let-526 (ARID domain-containing protein), Caenorhabditis elegans

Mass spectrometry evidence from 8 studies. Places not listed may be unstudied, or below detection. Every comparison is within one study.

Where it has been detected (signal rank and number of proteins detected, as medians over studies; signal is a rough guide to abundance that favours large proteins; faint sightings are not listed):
  young adult: #2100 of 4900 (1 study)
  whole animal: #3500 of 6000 (1 study)
  whole organism: #3300 of 5200 (2 studies, 3100 to 3400)

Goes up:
  day 6 vs day 0, wild type [insoluble protein aggregates from Caenorhabditis elegans]: quantified only in wt D6 (n=3)
  ufd-3 mutant vs wild type [whole Caenorhabditis elegans worms]: 2.1× (n=3)
  cisplatin (300 ug/ml, 6 h) vs untreated, in sek-1 mutants [1-day-old adult Caenorhabditis elegans sek-1 mutant worms]: 1.3× (n=4)

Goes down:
  cisplatin (300 ug/ml, 6 h) vs untreated [1-day-old adult Caenorhabditis elegans wild-type worms]: 1.5× (n=4)

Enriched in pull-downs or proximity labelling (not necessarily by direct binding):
  MSTR-1::TurboID pull-down vs wild-type N2 (no TurboID) [streptavidin pull-downs from L4-stage Caenorhabditis elegans worms grown on OP50 with biotin at 25 C]: quantified only in MSTR-1 TurboID (n=3)
  DAF-16::TurboID pull-down in daf-2(e1370) vs control line pull-down [streptavidin pull-downs of biotinylated proteins from whole Caenorhabditis elegans animals]: 39× (n=3)